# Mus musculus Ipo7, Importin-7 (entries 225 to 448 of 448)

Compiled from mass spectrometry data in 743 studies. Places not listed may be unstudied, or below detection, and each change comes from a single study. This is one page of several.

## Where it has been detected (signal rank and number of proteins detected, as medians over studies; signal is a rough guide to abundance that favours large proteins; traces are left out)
- brown adipose tissue  #1500 of 4500 (10 studies, middle half 1200 to 1700)
- RIL-175 cells  #990 of 1900 (1 study)
- metaphase II oocytes  #930 of 1600 (1 study)
- naive CD8+ T cells  #1600 of 4700 (2 studies, 1200 to 2000)
- large intestine  #2000 of 7300 (1 study)
- microglia  #1800 of 6000 (9 studies, middle half 1200 to 1900)
- oocytes  #1400 of 3600 (5 studies, 1200 to 2200)
- kidney  #1700 of 5200 (23 studies, middle half 1500 to 2000)
- muscle  #1400 of 3500 (2 studies, 1300 to 1500)
- bone marrow inflammatory monocytes  #1900 of 6700 (1 study)
- cerebellum  #1600 of 4500 (10 studies, middle half 1100 to 1800)
- liver  #1700 of 5100 (78 studies, middle half 1400 to 2100)
- mini-oocytes  #1800 of 6000 (1 study)
- spinal cord  #1400 of 3500 (3 studies, 930 to 1400)
- cortical projection neurons  #900 of 1400 (1 study)
- C2C12 myotubes  #1500 of 3700 (4 studies, 860 to 2100)
- intestine  #1900 of 6000 (4 studies, 1700 to 3500)
- preCFU-E bone marrow progenitors  #1600 of 4400 (1 study)
- subcutaneous adipose tissue  #1900 of 6200 (2 studies, 1600 to 2200)
- flexor digitorum brevis muscle  #990 of 1700 (1 study)
- cortical GFP-negative cells  #1500 of 3900 (2 studies, 1300 to 1800)
- heart  #1500 of 3700 (29 studies, middle half 1300 to 1900)
- cardiomyocytes  #1500 of 3900 (2 studies, 1100 to 1900)
- 1-cell embryo  #1100 of 2000 (2 studies, 930 to 1300)
- gastrocnemius muscle  #1500 of 3400 (5 studies, 1100 to 2100)
- dentate gyrus  #1600 of 3800 (2 studies, 1400 to 1700)
- bone marrow neutrophils  #1600 of 4000 (3 studies, 950 to 1800)
- gonadal adipose tissue  #2000 of 6400 (1 study)
- colon epithelium (Mus musculus with Citrobacter rodentium)  #2000 of 6300 (1 study)
- epididymal white adipose tissue  #1900 of 5500 (4 studies, 1500 to 2700)
- left atrium  #1900 of 5300 (2 studies, 1300 to 2400)
- tibialis anterior muscle  #1300 of 2500 (2 studies)
- colon epithelial cells  #1800 of 4700 (5 studies, 260 to 2000)
- Hoxb8-derived macrophages  #1800 of 5100 (2 studies, 1700 to 2000)
- caudate putamen  #990 of 1500 (1 study)
- frontal cortex  #1900 of 5400 (2 studies, 1800 to 2000)
- primary hepatocytes  #1800 of 4900 (2 studies, 1200 to 2500)
- hepatocytes  #1900 of 5300 (4 studies, 1300 to 3100)
- left ventricle  #1800 of 4900 (4 studies, 1100 to 2200)
- synovial fluid cells  #1500 of 3100 (1 study)
- small intestine  #2000 of 6000 (2 studies, 1600 to 2400)
- preMegE bone marrow progenitors  #1700 of 4200 (1 study)
- superior mesenteric artery  #1300 of 2400 (1 study)
- γδT17 cells  #2100 of 6100 (1 study)
- right atrium  #2000 of 5500 (2 studies, 1400 to 2600)
- ventral tegmental area  #1500 of 3200 (1 study)
- subcutaneous white adipose tissue  #2100 of 6100 (3 studies, 1500 to 2200)
- kidney tubules  #2100 of 6100 (2 studies, 1800 to 2400)
- visceral adipose tissue  #2200 of 6400 (2 studies, 1600 to 2800)
- cerebral microvessels  #1300 of 2300 (1 study)
- kidney glomerulus  #2600 of 8800 (1 study)
- intestinal epithelial cells  #2400 of 7300 (1 study)
- aorta  #1900 of 4400 (3 studies, 1800 to 2300)
- blood myeloid cells  #2200 of 6000 (1 study)
- right ventricle  #2000 of 4900 (3 studies, 1200 to 2300)
- glomerular endothelial cells  #1800 of 4000 (1 study)
- back skin dermis  #1200 of 1900 (1 study)
- peritoneal macrophages  #2300 of 6800 (1 study)
- splenic CD4+ T cells  #1200 of 1700 (1 study)
- submandibular gland  #1800 of 3900 (1 study)
- small intestine epithelium  #1900 of 4200 (2 studies)
- blood plasma  #1400 of 2400 (1 study)
- ear dermis  #1300 of 2000 (1 study)
- Hoxb8-derived neutrophils  #1800 of 3900 (1 study)
- brain endothelial cells  #1900 of 4300 (5 studies, 1700 to 2900)
- cecum  #1900 of 4200 (1 study)
- lung neutrophils  #1900 of 4000 (2 studies, 1300 to 2500)
- alveolar type 2 cells  #1800 of 3700 (1 study)
- 3T3-L1 adipocytes  #1700 of 3000 (1 study)
- olfactory bulb  #1900 of 3600 (3 studies, 690 to 2300)
- saliva  #1700 of 2700 (1 study)
- sublingual gland  #2000 of 3900 (1 study)
- cortical thymic epithelial cells  #1700 of 2900 (1 study)
- lineage-negative bone marrow cells  #2000 of 4000 (1 study)
- circle of Willis  #2100 of 4000 (1 study)
- bone marrow-derived dendritic cells  #1900 of 3200 (1 study)
- splenic red pulp macrophages  #2700 of 6400 (1 study)
- cerebrospinal fluid  #1800 of 2800 (1 study)
- mesangial cells  #2100 of 3500 (1 study)
- sperm  #2400 of 4600 (2 studies, 1800 to 2900)
- nucleus pulposus  #3000 of 4300 (1 study)
- E0771 cells  #3700 of 6000 (1 study)

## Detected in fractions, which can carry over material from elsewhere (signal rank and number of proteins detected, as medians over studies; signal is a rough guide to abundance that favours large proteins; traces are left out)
- embryonic fibroblasts, cytoplasm  #120 of 2000 (1 study)
- MC38 cells, culture medium  #160 of 1800 (1 study)
- hepatic stellate cells, cytosol  #240 of 3100 (1 study)
- embryonic stem cells, cytosol  #320 of 3300 (1 study)
- small intestinal epithelial cells, cytosol  #400 of 4900 (1 study)
- primary myoblasts, cytoplasm  #390 of 3800 (1 study)
- hippocampus, cytosol  #590 of 7800 (1 study)
- blood plasma, extracellular vesicles  #260 of 1500 (1 study)
- mesothelial cells, cytosol  #440 of 4200 (1 study)
- MH-S cells, extracellular vesicles  #460 of 4300 (1 study)
- pancreatic cancer cells, culture medium  #380 of 2800 (1 study)
- intestinal organoids, mitochondria  #380 of 2700 (1 study)
- embryonic fibroblasts, membranes  #450 of 3700 (1 study)
- bone marrow, cytoplasm  #630 of 7300 (1 study)
- cerebral cortex, cytosol  #690 of 8200 (1 study)
- gastrocnemius muscle, soluble fraction  #520 of 4300 (1 study)
- epiblast stem cells, chromatin  #540 of 4000 (1 study)
- cerebral cortex, synaptoneurosomes  #810 of 8600 (1 study)
- cortical cultures, culture medium (Mus musculus with Human alphaherpesvirus 1)  #450 of 2600 (1 study)
- M1 myeloid leukemia cells, cell surface  #290 of 990 (1 study)
- early differentiated embryonic stem cells, chromatin  #610 of 4200 (1 study)
- 9091 pancreatic cancer cells, culture medium  #500 of 2700 (1 study)
- brain endothelial cells, extracellular vesicles  #680 of 4900 (1 study)
- brain, synaptic vesicles  #540 of 3100 (1 study)
- cortical neuron neurites, neurites  #670 of 4500 (1 study)
- dermal microvascular endothelial cells, extracellular vesicles  #580 of 3300 (1 study)
- hepatocytes, culture medium  #390 of 1400 (1 study)
- SCLC cells, extracellular vesicles  #510 of 2300 (1 study)
- cancer-associated fibroblasts, culture medium  #620 of 3400 (1 study)
- T-cell blasts, exosomes  #620 of 3500 (1 study)
- embryonic stem cells, chromatin  #670 of 3900 (4 studies, 350 to 1100)
- C2C12 cells, cytoplasm  #900 of 6900 (1 study)
- neocortex, 80S ribosomes  #510 of 2200 (1 study)
- astrocytes, culture medium  #660 of 3400 (1 study)
- cortical cultures, culture medium  #610 of 2500 (1 study)
- stem cells, chromatin  #820 of 4300 (1 study)
- cortical neuron soma, soma  #960 of 5800 (1 study)
- bone marrow neutrophils, neutrophil extracellular traps (Mus musculus with SFTS virus)  #830 of 4200 (1 study)
- brain, nucleus  #750 of 3100 (1 study)
- heart left ventricle, soluble fraction  #870 of 3800 (1 study)
- liver, nucleus  #760 of 2800 (1 study)
- liver, cytoplasm  #1200 of 6600 (1 study)
- brain, membranes  #970 of 4300 (2 studies, 950 to 1000)
- embryonic stem cells, nuclear extract  #880 of 3200 (2 studies, 730 to 1000)
- embryonic stem cells, nucleus  #1100 of 5400 (2 studies, 280 to 2000)
- pancreas, soluble fraction  #980 of 4000 (1 study)
- cerebral cortex, synaptosomes  #1300 of 6400 (2 studies, 1200 to 1300)
- J774 macrophages, light membranes  #900 of 3100 (1 study)
- retina photoreceptor segments, photoreceptor segments  #900 of 3000 (1 study)
- bone marrow, membranes  #1600 of 8900 (1 study)
- mesothelial cells, membranes  #1300 of 6000 (1 study)
- bone marrow neutrophils, neutrophil extracellular traps  #1200 of 4600 (1 study)
- T-cell blasts, T-cell immunological synaptosomes  #980 of 3300 (1 study)
- spinal cord, insoluble fraction  #1100 of 3800 (1 study)
- hippocampus, synaptosomes  #1300 of 4900 (4 studies, 690 to 1500)
- small intestinal epithelial cells, membranes  #1600 of 6400 (1 study)
- gonadal white adipocytes, culture medium  #1800 of 6900 (1 study)
- striatum, synaptosomes  #1900 of 7800 (1 study)

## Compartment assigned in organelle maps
- cytosol  RAW264.7 cells
- cytoplasm  liver

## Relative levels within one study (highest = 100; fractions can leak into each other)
- blastocyst 100, morula 70, 8-cell embryo 28, 4-cell embryo 17, down to 1-cell embryo 7
- brain 100, liver 80, kidney 50
- thymus 100, spleen 25
- blastocyst 100, morula 83, 8-cell embryo 64, 4-cell embryo 34, down to late 1-cell embryo 22
- brain 100, stomach 89, bone marrow 81, spleen 77, down to heart 24
- fractions of neural stem cells: cytosol 100, whole 58, nucleus 14
- fractions of 4T1 cells: blebbisomes 100, large extracellular vesicles 69, small extracellular vesicles 58, 2800 g pellet 58, down to motile vesicles 20

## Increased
- 8-cell embryo vs 4-cell embryo [mouse oocytes and preimplantation embryos]: 1.9× (n=3)
- LPS + IL-4 stimulation vs naive [primary B cells from mouse lymph nodes, activated in culture]: 5× (n=3)
- activated vs naive [primary B cells from mouse lymph nodes]: 3.2× (n=3)
- LPS and IL-4 (24 h) vs naive [CD19+ B cells sorted from lymph nodes of adult C57BL/6 mice]: 3× (n=3)
- TLR9 ligand added vs none, in wild-type B cells stimulated with anti-IgM and anti-CD40 [splenic CD23+ B cells from mice, purified and stimulated in vitro]: 1.3× (n=4)
- TLR9 ligand added vs none, in Rock1 knockout B cells stimulated with anti-IgM and anti-CD40 [splenic CD23+ B cells from mice, purified and stimulated in vitro]: 1.3× (n=4)
- anti-CD40 + IL-4 (40 h) vs naive [B cells purified from lymph nodes of adult C57BL/6 mice]: 2.2× (n=3)
- anti-IgM (40 h) vs naive [B cells purified from lymph nodes of adult C57BL/6 mice]: 3× (n=3)
- anti-IgM + anti-CD40 (40 h) vs naive [B cells purified from lymph nodes of adult C57BL/6 mice]: 3.6× (n=3)
- anti-IgM + anti-CD40 + IL-4 (40 h) vs naive [B cells purified from lymph nodes of adult C57BL/6 mice]: 3.2× (n=3)
- anti-IgM + IL-4 (40 h) vs naive [B cells purified from lymph nodes of adult C57BL/6 mice]: 2.6× (n=3)
- blastocyst vs full-grown oocyte [blastocysts from C57BL/6J female x PWK/PhJ male mice, cultured in vitro from 8-cell embryos vs full-grown oocytes of C57BL/6J female mice]: 3.6× (n=2)
- CD3/CD28 stimulation for 48 h vs not stimulated, Foxk1 knockout [CD8+ T cells from wild-type mice]: 3.7× (n=4)
- day 3 vs day 0 of reprogramming, wild-type [mouse embryonic fibroblasts and early iPSC colonies during reprogramming with Yamanaka factors]: 1.7× (n=3)
- 48 h of epiblast-like cell induction vs untreated [mouse embryonic stem cells (E14TG2a) differentiated towards epiblast-like cells]: 1.5× (n=4)
- Alpk3 W1538X mutant (control AAV9) vs wild type [hearts of adult C57BL/6J mice]: 1.5× (n=5)
- Kras G12D induction (doxycycline 24 h) vs uninduced [organic phase (non-RNA-bound) protein fraction (OOPS) of mouse iKras pancreatic ductal adenocarcinoma cells]: 1.7× (n=8)
- high-fat diet-induced obesity vs chow-fed control [inguinal white adipose tissue of adult male C57BL/6J mice]: 1.6× (n=5)
- unilateral ureteral obstruction vs sham operation [kidney of adult mice]: 1.7× (n=5)
- ischemia-reperfusion injury vs sham, both on control diet [kidney of male mice]: 1.8× (n=3)
- ischemia-reperfusion injury vs sham, both on methionine-deprived diet [kidney of male mice]: 1.6× (n=3)
- hepatocyte-specific Atg7 knockout vs control [cytoplasmic fraction of livers from 3-month-old C57BL/6 mice]: 2×
- hepatocyte Atg7 knockout with p62 S351A vs control [cytoplasmic fraction of livers from 3-month-old C57BL/6 mice]: 1.7×
- partial hepatectomy vs control [liver of mice]: 1.6× (n=7)
- low arginine vs normal arginine medium, both with DMSO [mouse MBEC4 brain microvascular endothelial cells]: 1.6× (n=3)
- low arginine vs normal arginine medium, both with GCN2iB [mouse MBEC4 brain microvascular endothelial cells]: 1.7× (n=3)
- Ndufs4 knockout vs non-targeting control [allograft tumors of mouse melanoma cells grown in C57BL/6 mice]: 1.3× (n=4)
- morula vs 8-cell embryo [mouse oocytes and pre-implantation embryos, zona pellucida removed]: 2.5× (n=2)
- 24 h activation with anti-CD3/CD28 vs resting, young mice [naive CD4+ T cells purified from spleens of mice]: 5.1× (n=3)
- activated (CD11a-positive) vs control (CD11a-negative) CD4+ T cells, in wild-type mice [flow-sorted splenic CD4+ T cells from Plasmodium chabaudi-infected mice at day 6 of infection]: 2.3× (n=3)
- activated (CD11a-positive) vs control (CD11a-negative) CD4+ T cells, in P2rx7 knockout mice [flow-sorted splenic CD4+ T cells from Plasmodium chabaudi-infected mice at day 6 of infection]: 3.5× (n=3)
- corneal abrasion (18 h) vs basal, in Pax6+/+ mice [tears of adult female mice]: 2.2× (n=5)

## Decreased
- trametinib plus nintedanib (7 days) vs untreated [secreted proteins in concentrated culture supernatant of mouse 9091 pancreatic cancer cells]: 2.1× (n=3)
- rapamycin vs no rapamycin, both with anti-IgM + anti-CD40 + IL-4 [primary B cells from mouse lymph nodes, activated in culture]: 2.1× (n=3)
- MYCi361 vs untreated, both activated [primary B cells from mouse lymph nodes]: 1.6× (n=3)
- oxaliplatin (50 uM, 48 h) vs vehicle [cultured dorsal root ganglion explants of adult wild-type mice]: 1.5× (n=4)
- CYLD-deficient vs wild-type, day 3 of reprogramming [mouse embryonic fibroblasts and early iPSC colonies during reprogramming with Yamanaka factors]: 1.8× (n=3)
- CYLD-deficient vs wild-type, day 4 of reprogramming [mouse embryonic fibroblasts and early iPSC colonies during reprogramming with Yamanaka factors]: 1.6× (n=3)
- Lonp1 siRNA knockdown (48 h) vs non-targeting siRNA [immortalized mouse embryonic fibroblasts]: 1.8× (n=3)
- Clpp knockout plus Lonp1 knockdown vs control [immortalized mouse embryonic fibroblasts]: 2.1× (n=3)
- Lonp1 siRNA knockdown vs non-targeting siRNA, both in Clpp knockout cells [immortalized mouse embryonic fibroblasts]: 1.6× (n=3)
- 2i + LIF medium vs serum + LIF medium [chromatin purified by SPACE from 46C mouse embryonic stem cells]: 1.8× (n=2)
- mTOR inhibitor (24 h) vs untreated [mouse E14 embryonic stem cells]: 1.9× (n=3)
- mTOR inhibitor (48 h) vs untreated [mouse E14 embryonic stem cells]: 2.2× (n=3)
- 8 weeks high-fat diet vs 8 weeks regular chow [epididymal visceral white adipose tissue of mice]: 4× (n=5)
- 6-AN/Cys@ZIF-8 (24 h) vs untreated [mouse Hepa1-6 hepatoma cells]: 1.6× (n=4)
- hypoxia (10% O2) 48 h vs normoxia [mouse HL-1 cardiomyocyte cells]: 1.6× (n=3)
- day 4 neutrophils vs day 0 progenitors, control cells [neutrophils differentiated from mouse Hoxb8 cells for 4 days vs mouse Hoxb8 cell-derived progenitors, before differentiation]: 2.1× (n=3)
- p62 T352A knock-in vs p62 wild type, both with hepatocyte Atg7 knockout [cytoplasmic fraction of livers from 3-month-old C57BL/6 mice]: 1.6×
- ERK inhibitor (24 h) vs DMSO [primary myoblasts isolated from mouse gastrocnemius muscle and expanded in culture]: 1.7× (n=3)

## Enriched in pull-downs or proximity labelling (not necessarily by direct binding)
- anti-Gαo immunoprecipitate (GDP-treated lysate) vs control IgG immunoprecipitate [immunoprecipitates from adult mouse brain lysates]: 4.9× (n=3)
- GFP-Eps8 pull-down vs GFP alone, both untreated [anti-GFP pull-downs from mouse CAD cells]: quantified only in Eps8 untreated (n=5)
- CD5-OST pull-down vs wild-type control pull-down, anti-CD3 and anti-CD4 stimulation for 30 s [Strep-Tactin pull-downs from short-term expanded primary CD4+ T cells of mice]: 160× (n=3)
- CD5-OST pull-down vs wild-type control pull-down, anti-CD3 and anti-CD4 stimulation for 120 s [Strep-Tactin pull-downs from short-term expanded primary CD4+ T cells of mice]: 130× (n=3)
- CD5-OST pull-down vs wild-type control pull-down, anti-CD3 and anti-CD4 stimulation for 300 s [Strep-Tactin pull-downs from short-term expanded primary CD4+ T cells of mice]: 61× (n=3)
- CD5-OST pull-down vs wild-type control pull-down, pervanadate for 300 s [Strep-Tactin pull-downs from short-term expanded primary CD4+ T cells of mice]: 75× (n=3)
- CD3ζ-OST pull-down vs untagged control, both stimulated with N4 for 30 s [Strep-Tactin pull-downs from short-term expanded OT-I CD8+ T cells of mice]: 5.3× (n=3)
- MCM2-TurboID pull-down vs control [streptavidin pull-downs of biotinylated proteins from S-phase synchronized mouse NIH3T3 cells]: 310× (n=2)
- POLE3-TurboID pull-down vs control [streptavidin pull-downs of biotinylated proteins from S-phase synchronized mouse NIH3T3 cells]: 200× (n=2)
- POLE4-TurboID pull-down vs control [streptavidin pull-downs of biotinylated proteins from S-phase synchronized mouse NIH3T3 cells]: 110× (n=2)

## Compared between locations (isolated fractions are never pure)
- MoVes vs small EVs [extracellular vesicles from mouse 4T1 breast cancer cells]: 2.6× lower (n=3)
- MoVes vs large EVs [extracellular vesicles from mouse 4T1 breast cancer cells]: 4× lower (n=3)
- brain capillary fraction vs whole brain lysate [Mus musculus]: 4.8× lower (n=4)
- isolated brain endothelial cells vs full brain tissue [Mus musculus]: 2.9× lower (n=4)
- dorsal spinal cord vs dorsal root ganglia [Mus musculus]: 1.8× higher (n=6)
- kidney vs brain [Mus musculus]: 2× lower (n=2)
- kidney vs brain [Mus musculus]: 1.7× lower (n=2)
- kidney vs liver, ZT4 [Mus musculus nuclear extract]: 1.6× lower (n=3)
- nucleus vs whole cell input [mouse neural stem cells]: 4.1× lower (n=4)
- nucleus vs cytosol [mouse neural stem cells]: 7.2× lower (n=4)
- pDC vs cDC1 [Mus musculus]: 1.9× lower (n=4)
- pDC vs cDC2 [Mus musculus]: 1.8× lower (n=4)
- epithelial cell-enriched fraction vs whole jejunum tissue [Mus musculus]: 2× lower (n=9)
- TIS vs parental cell lysate [Mus musculus T-cell blasts]: 1.7× lower (n=3)
- thymus vs spleen [Mus musculus]: 3.4× higher (n=3)